# Caenorhabditis elegans dys-1 (Dystrophin-1)

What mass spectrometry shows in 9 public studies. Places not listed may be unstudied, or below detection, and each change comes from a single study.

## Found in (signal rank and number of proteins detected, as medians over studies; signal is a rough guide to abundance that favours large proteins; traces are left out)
• young adult  rank 960 of 5200 (2 studies, 590 to 1300)
• whole animal  rank 1900 of 6000 (1 study)
• whole body  rank 2000 of 5300 (2 studies, 1300 to 2800)
• embryo  rank 1300 of 1900 (1 study)
• dauer larva  rank 2000 of 3100 (1 study)
• L4 larva  rank 3000 of 6000 (1 study)

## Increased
• added Hsp17 vs no added chaperone — soluble fraction of lysate from non-synchronized hsp-17 deletion Caenorhabditis elegans heated at 37 °C — 1.6-fold (n=4)

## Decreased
• added Sip1 vs no added chaperone — insoluble fraction of lysate from non-synchronized hsp-17 deletion Caenorhabditis elegans heated at 37 °C — 1.6-fold (n=4)
• ptl-1(ok621) knockout vs wild type — whole adult Caenorhabditis elegans worms at day 2 — 5.4-fold (n=3)

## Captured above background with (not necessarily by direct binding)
• DAF-16::TurboID pull-down vs control line pull-down, wild-type background — streptavidin pull-downs of biotinylated proteins from whole Caenorhabditis elegans animals — 23-fold (n=3)
• Sip1 pull-down vs pre-immune serum control, at 37 °C — antiserum co-immunoprecipitations from lysate of mixed-stage Caenorhabditis elegans worms — 4.6-fold (n=3)
• Hsp16.2 pull-down vs pre-immune serum control, at 37 °C — antiserum co-immunoprecipitations from lysate of mixed-stage Caenorhabditis elegans worms — 4.3-fold (n=3)